Title: CD3G (T-cell surface glycoprotein CD3 gamma chain), Sus scrofa [Q5PXD3]

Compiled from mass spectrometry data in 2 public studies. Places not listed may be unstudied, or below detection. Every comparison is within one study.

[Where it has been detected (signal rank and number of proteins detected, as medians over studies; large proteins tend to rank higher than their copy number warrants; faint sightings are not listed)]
* ileum — no. 1100 of 3300 (1 study)
* peripheral blood mononuclear cells — no. 1200 of 2800 (1 study)
* jejunum — no. 1600 of 3500 (1 study)